**Dual serine/threonine and tyrosine protein kinase (Dstyk) in Rattus norvegicus**

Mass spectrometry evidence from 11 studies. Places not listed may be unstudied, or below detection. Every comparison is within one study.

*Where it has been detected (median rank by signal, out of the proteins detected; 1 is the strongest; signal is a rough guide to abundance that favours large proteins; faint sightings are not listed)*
  spinal cord; rank 2400 of 5500 (4 studies, 1600 to 4200)
  INS-1E cells; rank 3700 of 10000 (1 study)
  neurointermediate lobe of pituitary; rank 3600 of 7800 (1 study)
  frontal cortex; rank 4200 of 6700 (1 study)
  hippocampus; rank 5300 of 8500 (2 studies, 4800 to 5700)

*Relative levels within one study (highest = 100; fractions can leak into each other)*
  fractions of INS-1E cells: cytoplasm 100, whole 50, membranes 30, nucleus 14

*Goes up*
  membrane-enriched fraction of rat L6 myoblast cell line differentiated into myotubes | 3 days of differentiation vs undifferentiated myoblasts | 1.3-fold (n=3)
  membrane-enriched fraction of rat L6 myoblast cell line differentiated into myotubes | 7-day myotubes vs undifferentiated myoblasts | 1.6-fold (n=3)
  rat PC12 cells (total cell lysate) | ATG5 knockout vs wild type | 2-fold (n=3)

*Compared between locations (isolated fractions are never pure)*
  Rattus norvegicus INS-1E cells | cytoplasm vs total lysate | 1.6-fold higher (n=3)
  Rattus norvegicus INS-1E cells | membrane fraction vs total lysate | 2-fold lower (n=3)
  Rattus norvegicus INS-1E cells | nucleus vs total lysate | 3.5-fold lower (n=3)